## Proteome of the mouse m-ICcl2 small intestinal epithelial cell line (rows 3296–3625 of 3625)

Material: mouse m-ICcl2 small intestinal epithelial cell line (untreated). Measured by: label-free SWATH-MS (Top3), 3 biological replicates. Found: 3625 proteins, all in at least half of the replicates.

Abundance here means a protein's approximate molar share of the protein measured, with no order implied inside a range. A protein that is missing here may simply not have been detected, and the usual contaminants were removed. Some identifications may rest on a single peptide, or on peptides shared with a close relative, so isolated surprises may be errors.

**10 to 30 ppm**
  Acad10 Acyl-CoA dehydrogenase family member 10
  Actr10 Actin-related protein 10
  Akr1b7 Aldo-keto reductase family 1 member B7
  Alkbh5 RNA demethylase ALKBH5
  Apoc3 Apolipoprotein C-III
  Apoe Apolipoprotein E
  Arhgef7 Rho guanine nucleotide exchange factor 7
  Atp6v0a2 V-type proton ATPase 116 kDa subunit a 2
  Aurkb Aurora kinase B
  Brcc3 Lys-63-specific deubiquitinase BRCC36
  Brd4 Bromodomain-containing protein 4
  Bspry B box and SPRY domain-containing protein
  Camk1 Calcium/calmodulin-dependent protein kinase type 1
  Cc2d1a Coiled-coil and C2 domain-containing protein 1A
  Cdk2 Cyclin-dependent kinase 2
  Cdkn1b Cyclin-dependent kinase inhibitor 1B
  Cgref1 Cell growth regulator with EF hand domain protein 1
  Chchd7 Coiled-coil-helix-coiled-coil-helix domain-containing protein 7
  Ckap2 Cytoskeleton-associated protein 2
  Clip1 CAP-Gly domain-containing linker protein 1
  Clptm1l Lipid scramblase CLPTM1L
  Cmc1 COX assembly mitochondrial protein homolog
  Cnot10 CCR4-NOT transcription complex subunit 10
  Cnot11 CCR4-NOT transcription complex subunit 11
  Cog5 Conserved oligomeric Golgi complex subunit 5
  Cog6 Conserved oligomeric Golgi complex subunit 6
  Coq5 2-methoxy-6-polyprenyl-1,4-benzoquinol methylase, mitochondrial
  Coq6 Ubiquinone biosynthesis monooxygenase COQ6, mitochondrial
  Cox16 Cytochrome c oxidase assembly protein COX16 homolog, mitochondrial
  Cox7a2l Cytochrome c oxidase subunit 7A2-like, mitochondrial
  Cpe Carboxypeptidase E
  Crnkl1 Crooked neck-like protein 1
  Csad Cysteine sulfinic acid decarboxylase
  Cyp20a1 Cytochrome P450 20A1
  Defa29 Alpha-defensin 29
  Dlgap5 Disks large-associated protein 5
  Dnah5 Dynein axonemal heavy chain 5
  Dnajc2 DnaJ homolog subfamily C member 2
  Ear1 Eosinophil cationic protein 1
  Eefsec Selenocysteine-specific elongation factor
  Eif4e2 Eukaryotic translation initiation factor 4E type 2
  Emc3 ER membrane protein complex subunit 3
  Enpp5 Ectonucleotide pyrophosphatase/phosphodiesterase family member 5
  Epb41 Protein 4.1
  Esrp1 Epithelial splicing regulatory protein 1
  Exoc5 Exocyst complex component 5
  Exosc3 Exosome complex component RRP40
  Fabp1 Fatty acid-binding protein, liver
  Fabp3 Fatty acid-binding protein, heart
  Fam151a Protein FAM151A
  Fdxr NADPH:adrenodoxin oxidoreductase, mitochondrial
  Fkbp11 Peptidyl-prolyl cis-trans isomerase FKBP11
  Fnbp1l Formin-binding protein 1-like
  Fuca2 Plasma alpha-L-fucosidase
  Gatd1 Glutamine amidotransferase-like class 1 domain-containing protein 1
  Gbe1 1,4-alpha-glucan-branching enzyme
  Ghrl Appetite-regulating hormone
  Gimd1 GTPase IMAP family member GIMD1
  Gip Gastric inhibitory polypeptide
  Gne Bifunctional UDP-N-acetylglucosamine 2-epimerase/N-acetylmannosamine kinase
  Gpaa1 GPI-anchor transamidase component GPAA1
  Gstk1 Glutathione S-transferase kappa 1
  H2ax Histone H2AX
  Hdhd2 Haloacid dehalogenase-like hydrolase domain-containing protein 2
  Hdhd5 Haloacid dehalogenase-like hydrolase domain-containing 5
  Hpf1 Histone PARylation factor 1
  Hsdl2 Hydroxysteroid dehydrogenase-like protein 2
  Htatip2 Protein HTATIP2
  Ifi27l2b Interferon alpha-inducible protein 27-like protein 2B
  Ifi35 Interferon-induced 35 kDa protein homolog
  Ifit1 Antiviral innate immune response effector IFIT1
  Igkc Immunoglobulin kappa constant
  Imp4 U3 small nucleolar ribonucleoprotein protein IMP4
  IntS13 Integrator complex subunit 13
  Kbtbd11 Kelch repeat and BTB domain-containing protein 11
  Kdm5b Lysine-specific demethylase 5B
  Kif26a Kinesin-like protein KIF26A
  Lama2 Laminin subunit alpha-2
  Lancl2 LanC-like protein 2
  Lig3 DNA ligase 3
  Limk2 LIM domain kinase 2
  Lingo1 Leucine-rich repeat and immunoglobulin-like domain-containing nogo receptor-interacting protein 1
  Macf1 Microtubule-actin cross-linking factor 1, isoforms 1/2/3/4
  Man2c1 Alpha-mannosidase 2C1
  Map1s Microtubule-associated protein 1S
  Map2k3 Dual specificity mitogen-activated protein kinase kinase 3
  Max Protein max
  Mcat Malonyl-CoA-acyl carrier protein transacylase, mitochondrial
  Mcee Methylmalonyl-CoA epimerase, mitochondrial
  Mgat4a Alpha-1,3-mannosyl-glycoprotein 4-beta-N-acetylglucosaminyltransferase A
  Mgat4c Alpha-1,3-mannosyl-glycoprotein 4-beta-N-acetylglucosaminyltransferase C
  Mms19 MMS19 nucleotide excision repair protein homolog
  Mrpl24 Large ribosomal subunit protein uL24m
  Mrpl34 Large ribosomal subunit protein bL34m
  Mrps25 Small ribosomal subunit protein mS25
  Mrps31 Small ribosomal subunit protein mS31
  Mrtfb Myocardin-related transcription factor B
  mt-Co3 Cytochrome c oxidase subunit 3
  Mtus1 Microtubule-associated tumor suppressor 1 homolog
  Myl10 Myosin regulatory light chain 10
  Myo7a Unconventional myosin-VIIa
  Nav1 Neuron navigator 1
  Ndufaf2 NADH dehydrogenase [ubiquinone] 1 alpha subcomplex assembly factor 2
  Nfkb2 Nuclear factor NF-kappa-B p100 subunit
  Nfyc Nuclear transcription factor Y subunit gamma
  Nmi N-myc-interactor
  Nol4l Nucleolar protein 4-like
  Nt5c3a Cytosolic 5'-nucleotidase 3A
  Nudt4 Diphosphoinositol polyphosphate phosphohydrolase 2
  Numb Protein numb homolog
  Oxsm 3-oxoacyl-[acyl-carrier-protein] synthase, mitochondrial
  Pcp4 Calmodulin regulator protein PCP4
  Pcsk9 Proprotein convertase subtilisin/kexin type 9
  Pcyt1a Choline-phosphate cytidylyltransferase A
  Pdk3 [Pyruvate dehydrogenase (acetyl-transferring)] kinase isozyme 3, mitochondrial
  Pex11b Peroxisomal membrane protein 11B
  Phldb2 Pleckstrin homology-like domain family B member 2
  Pik3r1 Phosphatidylinositol 3-kinase regulatory subunit alpha
  Pisd Phosphatidylserine decarboxylase proenzyme, mitochondrial
  Pla2g4a Cytosolic phospholipase A2
  Plekha6 Pleckstrin homology domain-containing family A member 6
  Pno1 RNA-binding protein PNO1
  Poglut2 Protein O-glucosyltransferase 2
  Polr2i DNA-directed RNA polymerase II subunit RPB9
  Ppie Peptidyl-prolyl cis-trans isomerase E
  Ppil3 Peptidyl-prolyl cis-trans isomerase-like 3
  Ppp1r8 Nuclear inhibitor of protein phosphatase 1
  Ppp3cb Serine/threonine-protein phosphatase 2B catalytic subunit beta isoform
  Prrc2a Protein PRRC2A
  Prrc2b Protein PRRC2B
  Prss23 Serine protease 23
  Ptpn2 Tyrosine-protein phosphatase non-receptor type 2
  Pts 6-pyruvoyl tetrahydrobiopterin synthase
  Qtrt2 Queuine tRNA-ribosyltransferase accessory subunit 2
  Rab17 Ras-related protein Rab-17
  Rab27a Ras-related protein Rab-27A
  Rbm7 RNA-binding protein 7
  Rdh13 Retinol dehydrogenase 13
  Rnase4 Ribonuclease 4
  Rp2 Protein XRP2
  Rtn4ip1 NAD(P)H oxidoreductase RTN4IP1, mitochondrial
  Sarg Specifically androgen-regulated gene protein
  Scamp1 Secretory carrier-associated membrane protein 1
  Sec61g Protein transport protein Sec61 subunit gamma
  Sel1l Protein sel-1 homolog 1
  Selenom Selenoprotein M
  Sepsecs O-phosphoseryl-tRNA(Sec) selenium transferase
  Septin8 Septin-8
  Serpina1d Alpha-1-antitrypsin 1-4
  Serpina1e Alpha-1-antitrypsin 1-5
  Serpinb5 Serpin B5
  Sh2d4a SH2 domain-containing protein 4A
  Sirt2 NAD-dependent protein deacetylase sirtuin-2
  Slc1a4 Neutral amino acid transporter A
  Slc35a2 UDP-galactose translocator
  Slc39a7 Zinc transporter SLC39A7
  Slc5a8 Sodium-coupled monocarboxylate transporter 1
  Smpdl3a Cyclic GMP-AMP phosphodiesterase SMPDL3A
  Sra1 Steroid receptor RNA activator 1
  Srp19 Signal recognition particle 19 kDa protein
  Srsf4 Serine/arginine-rich splicing factor 4
  St3gal6 Type 2 lactosamine alpha-2,3-sialyltransferase
  Stambp STAM-binding protein
  Stard4 StAR-related lipid transfer protein 4
  Susd2 Sushi domain-containing protein 2
  Tex10 Testis-expressed protein 10
  Tfip11 Tuftelin-interacting protein 11
  Timm17b Mitochondrial import inner membrane translocase subunit Tim17-B
  Timm29 Mitochondrial import inner membrane translocase subunit Tim29
  Tmem45b Transmembrane protein 45B
  Tmem86b Lysoplasmalogenase TMEM86B
  Tmprss4 Transmembrane protease serine 4
  Tmub1 Transmembrane and ubiquitin-like domain-containing protein 1
  Tns3 Tensin-3
  Tox4 TOX high mobility group box family member 4
  Tppp Tubulin polymerization-promoting protein
  Tppp3 Tubulin polymerization-promoting protein family member 3
  Trir Telomerase RNA component interacting RNase
  Tspan31 Tetraspanin-31
  Tubb2a Tubulin beta-2A chain
  Tubb2b Tubulin beta-2B chain
  Ubac2 Ubiquitin-associated domain-containing protein 2
  Ugt2b17 UDP-glucuronosyltransferase 2B17
  Vps36 Vacuolar protein-sorting-associated protein 36
  Vps51 Vacuolar protein sorting-associated protein 51 homolog
  Wdr75 WD repeat-containing protein 75
  Ythdf2 YTH domain-containing family protein 2
  Zdhhc13 Palmitoyltransferase ZDHHC13
  Zw10 Centromere/kinetochore protein zw10 homolog

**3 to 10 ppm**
  Aak1 AP2-associated protein kinase 1
  Abraxas2 BRISC complex subunit Abraxas 2
  Acp5 Tartrate-resistant acid phosphatase type 5
  Adgrg7 Adhesion G-protein coupled receptor G7
  Akt1 RAC-alpha serine/threonine-protein kinase
  Aldh1a3 Retinaldehyde dehydrogenase 3
  Apoa2 Apolipoprotein A-II
  Apoc1 Apolipoprotein C-I
  Appl1 DCC-interacting protein 13-alpha
  Araf Serine/threonine-protein kinase A-Raf
  Arhgap18 Rho GTPase-activating protein 18
  Atp6ap2 Renin receptor
  Atp9a Probable phospholipid-transporting ATPase IIA
  B3gnt3 N-acetyllactosaminide beta-1,3-N-acetylglucosaminyltransferase 3
  Babam1 BRISC and BRCA1-A complex member 1
  Bcas1 Breast carcinoma-amplified sequence 1 homolog
  Bri3bp BRI3-binding protein
  Ca13 Carbonic anhydrase 13
  Cap2 Adenylyl cyclase-associated protein 2
  Ccdc50 Coiled-coil domain-containing protein 50
  Cck Cholecystokinin
  Ccl6 C-C motif chemokine 6
  Cds1 Phosphatidate cytidylyltransferase 1
  Chek1 Serine/threonine-protein kinase Chk1
  Cideb Lipid transferase CIDEB
  Clca2 Calcium-activated chloride channel regulator 2
  Cldn15 Claudin-15
  Clybl Citramalyl-CoA lyase, mitochondrial
  Col2a1 Collagen alpha-1(II) chain
  Col4a3 Collagen alpha-3(IV) chain
  Commd5 COMM domain-containing protein 5
  Cpq Carboxypeptidase Q
  Cyp3a25 Cytochrome P450 3A25
  Dctpp1 dCTP pyrophosphatase 1
  Defa5 Alpha-defensin 5
  Degs2 Sphingolipid delta(4)-desaturase/C4-monooxygenase DES2
  Dmac2l ATP synthase subunit s, mitochondrial
  Dmbt1 Scavenger receptor cysteine-rich domain-containing protein DMBT1
  Dmd Dystrophin
  Dnah3 Dynein axonemal heavy chain 3
  Dph2 2-(3-amino-3-carboxypropyl)histidine synthase subunit 2
  Enpp4 Bis(5'-adenosyl)-triphosphatase enpp4
  Eps15 Epidermal growth factor receptor substrate 15
  F13a1 Coagulation factor XIII A chain
  Fam20b Glycosaminoglycan xylosylkinase
  Fam3b Protein FAM3B
  Fcsk L-fucose kinase
  Frk Tyrosine-protein kinase FRK
  Gbp2 Guanylate-binding protein 2
  Gca Grancalcin
  Gimap4 GTPase IMAP family member 4
  Gpatch8 G patch domain-containing protein 8
  Gramd2b GRAM domain-containing protein 2B
  Gstt1 Glutathione S-transferase theta-1
  Gucy1b1 Guanylate cyclase soluble subunit beta-1
  H2-D1 H-2 class I histocompatibility antigen, D-B alpha chain
  Hars2 Histidine--tRNA ligase, mitochondrial
  Hectd1 E3 ubiquitin-protein ligase HECTD1
  Isoc2b Isochorismatase domain-containing protein 2B
  Kdelr1 ER lumen protein-retaining receptor 1
  Kif13a Kinesin-like protein KIF13A
  Ltbp4 Latent-transforming growth factor beta-binding protein 4
  Ly75 Lymphocyte antigen 75
  Mal2 Protein MAL2
  Map7d1 MAP7 domain-containing protein 1
  Mbd2 Methyl-CpG-binding domain protein 2
  Mepce 7SK snRNA methylphosphate capping enzyme
  Mfap2 Microfibrillar-associated protein 2
  Mlycd Malonyl-CoA decarboxylase, mitochondrial
  Mon2 Protein MON2 homolog
  Msmo1 Methylsterol monooxygenase 1
  Mta1 Metastasis-associated protein MTA1
  Mtco1 Cytochrome c oxidase subunit 1
  Mtnd5 NADH-ubiquinone oxidoreductase chain 5
  Mug1 Murinoglobulin-1
  Mustn1 Musculoskeletal embryonic nuclear protein 1
  Myo1b Unconventional myosin-Ib
  Ndufaf3 NADH dehydrogenase [ubiquinone] 1 alpha subcomplex assembly factor 3
  Nmes1 Normal mucosa of esophagus-specific gene 1 protein
  Nrbp1 Nuclear receptor-binding protein
  Nts Neurotensin/neuromedin N
  Nudt7 Peroxisomal coenzyme A diphosphatase NUDT7
  Nup210 Nuclear pore membrane glycoprotein 210
  Oasl1 2'-5'-oligoadenylate synthase-like protein 1
  P01631 Ig kappa chain V-II region 26-10
  P01680 Ig kappa chain V-IV region S107B
  Pcsk1n ProSAAS
  Phf6 PHD finger protein 6
  Pm20d1 N-fatty-acyl-amino acid synthase/hydrolase PM20D1
  Ppic Peptidyl-prolyl cis-trans isomerase C
  Prim2 DNA primase large subunit
  Rabep2 Rab GTPase-binding effector protein 2
  Rbbp5 Retinoblastoma-binding protein 5
  Riox2 Ribosomal oxygenase 2
  Rock1 Rho-associated protein kinase 1
  Rps6ka4 Ribosomal protein S6 kinase alpha-4
  Safb2 Scaffold attachment factor B2
  Sdcbp2 Syntenin-2
  Sec14l2 SEC14-like protein 2
  Sft2d2 Vesicle transport protein SFT2B
  Sin3a Paired amphipathic helix protein Sin3a
  Slc13a2 Solute carrier family 13 member 2
  Slc26a6 Solute carrier family 26 member 6
  Slc51a Organic solute transporter subunit alpha
  Slc67a1 Solute carrier family 22 member 18
  Sphk2 Sphingosine kinase 2
  Tbc1d13 TBC1 domain family member 13
  Thap4 Peroxynitrite isomerase THAP4
  Thap7 THAP domain-containing protein 7
  Tle3 Transducin-like enhancer protein 3
  Tm4sf20 Transmembrane 4 L6 family member 20
  Tmed3 Transmembrane emp24 domain-containing protein 3
  Tmem126a Transmembrane protein 126A
  Ube2v2 Ubiquitin-conjugating enzyme E2 variant 2
  Utp20 Small subunit processome component 20 homolog
  Ylpm1 YLP motif-containing protein 1
  Zdbf2 DBF4-type zinc finger-containing protein 2 homolog

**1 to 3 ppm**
  Agmat Guanidino acid hydrolase, mitochondrial
  Apoh Beta-2-glycoprotein 1
  Cyp4v2 Cytochrome P450 4V2
  Fgfbp1 Fibroblast growth factor-binding protein 1
  Gal3st2 Galactose-3-O-sulfotransferase 2
  H3c2 Histone H3.2
  Jchain Immunoglobulin J chain
  Ly9 T-lymphocyte surface antigen Ly-9
  Mfap4 Microfibril-associated glycoprotein 4
  Pars2 Probable proline--tRNA ligase, mitochondrial
  Prkg2 cGMP-dependent protein kinase 2
  Ptprh Receptor-type tyrosine-protein phosphatase H
  Rac2 Ras-related C3 botulinum toxin substrate 2
  S100g Protein S100-G
  Sct Secretin
  Slc25a35 Solute carrier family 25 member 35
  Slc7a8 Large neutral amino acids transporter small subunit 2
  Spink1 Serine protease inhibitor Kazal-type 1
  Sst Somatostatin
  Tmod1 Tropomodulin-1
  Trappc4 Trafficking protein particle complex subunit 4

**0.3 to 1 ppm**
  H2-Ab1 H-2 class II histocompatibility antigen, A beta chain
  Lypd8 Ly6/PLAUR domain-containing protein 8
  Slc26a2 Sulfate transporter